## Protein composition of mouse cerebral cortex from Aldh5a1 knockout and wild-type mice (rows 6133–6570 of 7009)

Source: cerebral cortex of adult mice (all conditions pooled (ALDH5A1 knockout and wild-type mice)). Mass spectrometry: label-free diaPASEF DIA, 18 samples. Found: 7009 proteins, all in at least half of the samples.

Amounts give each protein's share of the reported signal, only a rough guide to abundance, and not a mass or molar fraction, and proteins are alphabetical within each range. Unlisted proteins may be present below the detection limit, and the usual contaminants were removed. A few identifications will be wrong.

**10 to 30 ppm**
gene	accession
Abcc8	B2RUS7
Adam9	Q61072
Adck5	Q80V03
Ahctf1	Q8CJF7
Aif1	O70200
Aifm3	Q3TY86
Akap6	E9Q9K8
Alkbh7	Q9D6Z0
Amot	Q8VHG2
Ankib1	Q6ZPS6
Ankrd29	D3YVV3
Ankrd49	Q8VE42
Apoh	Q01339
Aqp1	Q02013
Arhgap17	Q3UIA2
Arl2bp	Q9D385
Armc9	Q9D2I5
Asb1	Q9WV74
Ascc2	Q91WR3
Ascc3	E9PZJ8
Atf2	P16951
Atg4c	Q811C2
Atp11a	P98197
Atp11b	Q6DFW5
Atrnl1	Q6A051
B3galnt1	Q920V1
Bmpr1a	P36895
Brap	Q99MP8
Brd7	O88665
C2cd2	E9Q3C1
Ca5b	Q9QZA0
Cacnb2	Q8CC27
Cbln1	Q9R171
Cd109	Q8R422
Cd2ap	Q9JLQ0
Cda	P56389
Cdc42ep1	A0A0R4J0S1
Cdc73	Q8JZM7
Cdh18	E9Q9Q6
Clic6	Q8BHB9
Clstn2	Q9ER65
Cntnap3	E9PY62
Col18a1	P39061
Ctu2	Q3U308
Cul7	Q8VE73
Ddx50	Q99MJ9
Deptor	Q570Y9
Dhx8	A2A4P0
Dnajc9	Q91WN1
Dock11	A2AF47
Dph5	Q9CWQ0
Dync2h1	Q45VK7
Dync2i2	Q5U4F6
Ecd	Q9CS74
Eeig2	Q8BQS4
Ephb6	O08644
Eps15	P42567
Etnppl	Q8BWU8
Exosc3	Q7TQK4
Extl3	Q9WVL6
F11r	O88792
Fam135b	Q9DAI6
Fam217b	A2AJW5
Fbxo10	Q7TQF2
Fbxw11	Q5SRY7
Fbxw9	F8VPX2
Fchsd2	Q3USJ8
Fgd4	Q91ZT5
Fn3k	Q9ER35
Foxred1	Q3TQB2
Frmpd4	A2AFR3
Gc	P21614
Gm21985	Q6P6P5
Gne	Q91WG8
Gnl3l	Q6PGG6
Golga4	Q91VW5
Golga5	Q9QYE6
Gpam	Q61586
Gpat4	Q8K2C8
Gpkow	Q56A08
Gramd1a	Q8VEF1
Grm8	P47743
Gsg1l	D3Z7H4
Gtf3c3	Q3TMP1
Gtpbp3	Q923K4
Guf1	Q8C3X4
Heatr3	Q8BQM4
Hectd1	F8WIE5
Hhatl	Q9D1G3
Hlcs	Q920N2
Hpf1	Q8CFE2
Hs2st1	Q8R3H7
Ifngr2	Q63953
Ift140	E9PY46
Ighmbp2	A0A0B4J1E3
Ikbkb	O88351
Il6st	Q00560
Inpp4b	E9PVM1
Ints4	Q8CIM8
Ints6	Q6PCM2
Ipo8	Q7TMY7
Itfg2	Q91WI7
Itgb3	O54890
Jak1	B1ASP2
Josd1	Q9DBJ6
Kbtbd3	Q8BHI4
Kctd2	A2A9V9
Keap1	Q9Z2X8
Khdc4	Q3TCX3
Klhl3	E0CZ16
Krt18	P05784
Lama5	Q61001
Ldlr	P35951
Llgl2	Q3TJ91
Lsp1	P19973
Lyrm9	Q3UN90
Maged2	Q9ER67
Man2a2	Q8BRK9
Max	P28574
Megf8	P60882
Mrfap1	Q9CQL7
Msh6	P54276
Msl1	Q6PDM1
Mtrfr	Q80VP5
Myo9b	Q9QY06
Nat10	Q8K224
Nckap1l	Q8K1X4
Ncor1	Q5RIM6
Neurl4	Q5NCX5
Nfkb1	P25799
Niban1	Q3UW53
Nipbl	Q6KCD5
Nosip	Q9D6T0
Npc1	O35604
Nxph1	Q61200
Panx2	Q6IMP4
Pbrm1	Q8BSQ9
Pde8b	E9PX38
Phactr2	F7D4H5
Phf10	Q9D8M7
Pid1	Q3UBG2
Pja1	O55176
Plek	Q9JHK5
Plekha7	Q3UIL6
Plxnb3	Q9QY40
Pml	Q60953
Poglut3	G5E897
Polr2a	P08775
Polr2i	P60898
Polr2m	Q6P6I6
Prdm8	Q8BZ97
Prrc2b	F8WHT3
Ptgs1	P22437
Ptpn3	A2ALK8
Pusl1	A2ADA5
Q9QXA1	Q9QXA1
Rab40c	Q8VHQ4
Rars2	Q3U186
Rbm5	Q91YE7
Rc3h1	Q4VGL6
Rc3h2	P0C090
Reln	Q60841
Rmdn2	Q8BSE0
Rnaseh2a	Q9CWY8
Rnf150	Q5DTZ6
Rnf40	Q3U319
Rnf41	Q8BH75
Rpe	Q8VEE0
Rpusd2	Q149F1
Rtkn	Q8C6B2
Sanbr	Q68FF0
Sart1	Q9Z315
Selenoi	Q80TA1
Sema4g	Q9WUH7
Sema6b	O54951
Serhl	Q9EPB5
Serpina3n	G3X8T9
Sgsm3	Q8VCZ6
Shc2	Q8BMC3
Slc15a2	Q9ES07
Slc30a10	Q3UVU3
Slc30a7	Q9JKN1
Slc5a3	Q9JKZ2
Smg1	Q8BKX6
Smg5	Q6ZPY2
Smyd3	Q9CWR2
Snx14	Q8BHY8
Sos2	Q02384
Spart	Q8R1X6
Spata2	Q8K004
Spta1	P08032
Ssh2	Q5SW75
Stim2	P83093
Sts	P50427
Supt5h	O55201
Szt2	A2A9C3
Taf10	Q8K0H5
Tamalin	Q9JJA9
Tasor	Q69ZR9
Tbc1d20	Q9D9I4
Tefm	Q5SSK3
Tfe3	Q64092
Tgoln1	Q62313
Tha1	Q6XPS7
Thap11	Q9JJD0
Tmcc2	Q80W04
Tmcc3	Q8R310
Tmem229a	B9EJI9
Tmem68	Q9D850
Tor1b	Q9ER41
Tp53bp2	Q8CG79
Trip11	E9Q512
Trmt1	Q3TX08
Ttc3	G5E8T2
Txnl4b	Q8BUH1
Ubac2	Q8R1K1
Ubr7	Q8BU04
Usf1	Q61069
Usf2	Q64705
Usp30	Q3UN04
Vtn	P29788
Wdfy1	E9Q4P1
Wdr17	E9Q271
Wdr59	Q8C0M0
Wipi1	Q8R3E3
Xkr7	Q5GH64
Yeats4	Q9CR11
Ypel5	P62700
Zdhhc2	P59267
Zfyve19	Q9DAZ9
Zfyve9	A2A8R0
Zmym2	Q9CU65
Zrsr2/Zrsr2-ps1	Q62377

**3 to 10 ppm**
gene_name	protein_id
Aasdhppt	Q9CQF6
Adcy5	P84309
Ahi1	E9QP54
Ak6	Q8VCP8
Akap9	Q70FJ1
Alkbh8	Q80Y20
Ankrd13a	Q80UP5
Ankrd27	Q3UMR0
Ano6	Q6P9J9
Arap1	Q4LDD4
Arhgap20	Q6IFT4
Arid2	E9Q7E2
Asf1a	Q9CQE6
Atn1	O35126
Atp7a	Q64430
Bcas1	Q80YN3
Bcl11b	Q99PV8
Bltp2	Q5SYL3
Btaf1	E9QAE3
Btbd9	Q8C726
Bysl	O54825
Cacng7	P62956
Casp6	O08738
Cast	P51125
Cd180	Q62192
Cdh9	P70407
Cdk4	P30285
Cdkn2c	Q60772
Cfap20	Q8BTU1
Cgref1	Q8R1U2
Chat	Q03059
Chd8	Q09XV5
Ciao2a	Q9DCL2
Clec16a	Q80U30
Clptm1l	Q8BXA5
Cntn5	P68500
Crabp1	P62965
Crebbp	P45481
Csrp2	P97314
Ctdnep1	Q3TP92
Cyp2s1	Q9DBX6
Ddx47	Q9CWX9
Dhrs11	Q3U0B3
Dlg5	E9Q9R9
Dtd2	Q8BHA3
Dvl3	Q61062
Dzip3	Q7TPV2
Echdc2	Q3TLP5
Eif2ak2	Q03963
Ep400	Q8CHI8
F13a1	Q8BH61
Fa2h	Q5MPP0
Fam110b	Q8C739
Fbxl4	Q8BH70
Fbxo44	A2A7H5
Fhod3	Q76LL6
Flcn	Q8QZS3
Frmd5	Q6P5H6
Fzd2	Q9JIP6
Gab1	Q9QYY0
Gabpa	Q00422
Galnt16	Q9JJ61
Gbp7	Q91Z40
Gdap2	Q9DBL2
Gjc3	Q921C1
Glipr2	Q9CYL5
Glyctk	A0A0R4J1H2
Grb10	Q60760
Gse1	Q3U3C9
Hectd2	Q8CDU6
Hrg	Q9ESB3
Igkc	P01837
Igsf11	P0C673
Il34	Q8R1R4
Itgam	E9Q5K8
Itih4	A6X935
Jph1	Q9ET80
Kank2	Q8BX02
Kat7	Q5SVQ0
Kbtbd4	Q8R179
Kbtbd7	G5E8C2
Kcnc3	Q63959
Kctd13	Q8BGV7
Kptn	Q8VCX6
Lgals9	O08573
Lipt2	Q9D009
Lrch3	Q8BVU0
Lrif1	Q8CDD9
Lrrn1	Q61809
Lyn	P25911
Maco1	Q7TQE6
Manea	Q6NXH2
Map3k12	Q60700
Map4k2	Q61161
Mapk14	P47811
Mcc	E9PWI3
Med10	Q9CXU0
Mrc1	Q61830
Mrgbp	Q9DAT2
Mroh1	E0CZ22
Mtcl2	E1U8D0
Mtmr3	Q8K296
Mtrf1	Q8K126
Myo16	Q5DU14
Myt1l	P97500
N4bp1	Q6A037
Nek4	Q9Z1J2
Nelfb	Q8C4Y3
Nelfe	P19426
Nfic	P70255
Nfx1	B1AY10
Nr3c1	P06537
Nsun6	Q7TS68
Nts	Q9D3P9
Nubp2	Q9R061
Nucks1	Q80XU3
Numa1	E9Q7G0
Pard3	Q99NH2
Pcdhga2	Q91XY6
Pcf11	G3X9Z4
Pcid2	Q8BFV2
Pcnx3	Q8VI59
Pdcl	Q9DBX2
Peg3	Q3URU2
Phax	Q9JJT9
Pigg	D3Z3Y1
Pnpla7	A2AJ88
Pold2	O35654
Pon1	P52430
Ppcdc	Q8BZB2
Ppil2	Q9D787
Ppp4r1	Q8K2V1
Prrc2c	Q3TLH4
Ptp4a1	Q63739
Ptpn6	P29351
Pxn	Q8VI36
Rai14	Q9EP71
Rdh5	O55240
Rfx3	P48381
Rint1	Q8BZ36
Rnf157	Q3TEL6
Rngtt	O55236
Rpap1	Q80TE0
Rrp12	Q6P5B0
Saal1	Q9D2C2
Scube1	Q6NZL8
Sema4c	Q64151
Sema6d	Q76KF0
Serpina3k	A0A0R4J0I1
Setd1a	E9PYH6
Sfxn4	Q925N1
Sgsm2	Q80U12
Sh3bp4	Q921I6
Sh3pxd2a	O89032
Sidt2	F7B6N2
Slain1	Q68FF7
Slc30a5	Q8R4H9
Slc43a2	Q8CGA3
Slit1	Q80TR4
Smg7	Q5RJH6
Smyd2	Q8R5A0
Snx25	E9Q1K0
Sowahc	Q8C0J6
St6galnac5	Q9QYJ1
St7	Q99M96
Stat3	P42227
Stk11ip	Q3TAA7
Stradb	Q8K4T3
Supt7l	Q9CZV5
Szrd1	Q6NXN1
Tada3	Q8R0L9
Tcp11l2	Q8K1H7
Tdrp	Q8C5P7
Thbs4	Q9Z1T2
Tmed3	Q78IS1
Tmem100	Q9CQG9
Tmem129	Q8K304
Tmem165	P52875
Tmem59l	Q7TNI2
Tmf1	B9EKI3
Toe1	Q9D2E2
Trak2	Q6P9N8
Trmt10c	Q3UFY8
Ttc4	Q8R3H9
Tyw3	Q8BSA9
Ubr5	Q80TP3
Ulk2	Q9QY01
Utp4	Q8R2N2
Vamp8	O70404
Vangl2	Q91ZD4
Vrk1	Q80X41
Vrk3	Q8K3G5
Vstm2b	Q9JME9
Wdr43	Q6ZQL4
Wdr73	Q9CWR1
Wdr83	Q9DAJ4
Zbtb20	Q8K0L9
Zc3hc1	Q80YV2
Zfyve16	Q80U44
Zgpat	Q8VDM1
Zmiz1	Q6P1E1
Znf280c	Q6P3Y5
Znf598	Q80YR4
Znf787	Q8BIF9
Znrf2	Q71FD5